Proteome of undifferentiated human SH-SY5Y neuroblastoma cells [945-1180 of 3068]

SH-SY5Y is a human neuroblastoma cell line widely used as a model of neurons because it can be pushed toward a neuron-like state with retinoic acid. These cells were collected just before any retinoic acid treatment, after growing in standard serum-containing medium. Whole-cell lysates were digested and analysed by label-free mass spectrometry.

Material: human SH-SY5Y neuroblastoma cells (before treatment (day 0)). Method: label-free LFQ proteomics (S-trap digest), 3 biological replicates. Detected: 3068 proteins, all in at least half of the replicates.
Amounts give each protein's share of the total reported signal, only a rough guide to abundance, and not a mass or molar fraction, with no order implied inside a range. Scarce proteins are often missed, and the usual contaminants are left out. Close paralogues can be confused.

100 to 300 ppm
• ABCF1
• ACADM
• ACOX1
• ADI1
• ALDH18A1
• AP2B1
• AP3D1
• API5
• ARHGAP1
• ARPC3
• ATP5F1D
• ATP5IF1
• ATP5PB
• ATP5PD
• ATP6V1E1/ATP6V1E2
• ATXN2L
• BABAM1
• BLMH
• BRIX1
• BROX
• BSG
• BZW1
• CAD/CPS1
• CALD1/PPFIA1
• CCDC12
• CCDC124
• CD81
• CDK5
• CEP170/CEP170P1
• CETN2/CETN1
• CHAMP1
• CHLSN
• CHMP1A
• CHMP2A
• CHMP5
• CIAPIN1
• CLIC4
• CLINT1
• CNDP2
• COPS2
• CORO1B
• CPSF2
• CPSF3
• CPSF6
• CSDE1
• CSNK2B
• CTBP1
• CTPS1
• CUX1
• CYB561
• CYB5R3
• CYGB
• CZIB
• DARS2
• DCAF7
• DCTN1
• DDAH1
• DDC
• DDX23
• DDX46
• DHFR/DHFR2
• DIS3
• DNAJC5
• DNAJC9
• DYNLRB1/DYNLRB2
• DYNLT1
• EBP
• EEF1E1
• EHD1/EHD2
• EIF2A
• EIF2B2
• EIF2S2
• ERO1A/ERO1B
• ESYT1
• EXOSC6
• EXOSC8
• FAM50A/FAM50B
• FHL1
• FKBP9/FKBP9P1
• FSD1
• FUBP3
• GDAP1
• GEMIN4
• GET3
• GIT1
• GLOD4
• GLRX3
• GLS
• GMFB/GMFG
• GNA13
• GNAO1
• GOT1
• GRB2
• GRHPR
• GSTM3
• HCFC1
• HDGFL3
• HDLBP
• HK1/HKDC1
• HMGN1
• HNRNPLL
• HSD17B11
• HSDL1
• IARS2
• IRF2BP2
• ITPA
• KDM1A
• KIFAP3
• KPNA4
• LAMP1
• LARP1
• LMAN2
• LONP1
• LSM4
• LSM8
• LTA4H
• LUC7L2
• M6PR
• MAD2L1
• MAPK1
• MCTS1/MCTS2
• ME2
• MGST3
• MRPL3
• MRPS34
• MSI2
• MTA2
• MTAP
• MYEF2
• MYG1
• NAA50
• NAPA
• NDUFA10
• NDUFV1
• NNT
• NOC2L
• NRAS
• NSUN2
• NUCB1
• NUDT21
• OXSR1
• PCBD1
• PDCD11
• PDCD6
• PDCD6IP
• PDHB
• PDS5B
• PEPD
• PES1
• PGRMC1
• PHF5A
• PHKB
• PHYHIPL/PHYHIP
• PLD3
• PLRG1
• PMVK
• PNP
• POGZ
• PPAT
• PPIF
• PPME1
• PPP1R2/PPP1R2B
• PPP4R3A
• PPP5C
• PPP6C
• PRAF2
• PRKAR2B
• PRPF3
• PRPF40A
• PRPSAP2
• PSMD8
• PSPC1
• PUS7
• PYCR1
• QDPR
• RAB8A
• RABEP1
• RAD50
• RAE1
• RALA
• RBM22
• RBM25
• RBM39/RBM23
• RBM4
• RFC3
• RNF20
• RNPS1
• RPL32
• RPS27L
• RRM1
• RRM2
• RRP12
• RUFY3
• SART3
• SDHB
• SEC13
• SEC22B
• SEC23B
• SERPINB6
• SETDB1
• SF3B4
• SGTA
• SLC16A1
• SMC3
• SNAP25
• SNRPA1
• SNRPB2
• SSR4
• STXBP1
• SUGT1
• SYNJ2BP
• SYNPO2
• TBCE
• TECR
• TFG
• TFRC/TFR2
• THY1
• TIPRL
• TMA7
• TMED2
• TMED7
• TOP2A
• TOP2B
• TPM1
• TRAP1
• TRIP13
• TWF2
• U2SURP
• UBTF
• UMPS
• VAPB
• VCL
• WDR43
• WDR77
• YKT6
• ZNF207